Title: Sus scrofa SEC24B Protein transport protein Sec24B isoform b [A0A287B3X9]

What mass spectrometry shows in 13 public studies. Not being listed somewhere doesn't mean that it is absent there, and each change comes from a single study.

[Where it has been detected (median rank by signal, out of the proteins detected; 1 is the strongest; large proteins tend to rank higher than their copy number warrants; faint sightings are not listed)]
- heart left ventricle — no. 1500 of 3500 (1 study)
- distal colon — no. 1700 of 3200 (1 study)
- pituitary gland — no. 2500 of 6400 (1 study)
- stomach pylorus — no. 1700 of 3000 (1 study)
- stomach fundus — no. 1600 of 2400 (1 study)
- proximal colon — no. 2000 of 3500 (1 study)
- cecum — no. 2200 of 3500 (1 study)
- pancreas — no. 3100 of 6500 (2 studies, 2900 to 3300)
- pancreatic ductal organoids — no. 3600 of 8300 (1 study)
- liver — no. 3000 of 5600 (1 study)
- lung — no. 3100 of 6100 (1 study)
- cerebral cortex — no. 2800 of 4600 (1 study)
- lung — no. 3000 of 4600 (1 study)
- longissimus dorsi muscle — no. 3400 of 5100 (1 study)
- anterior pituitary cells — no. 3900 of 6400 (1 study)
- left atrium — no. 3500 of 5200 (1 study)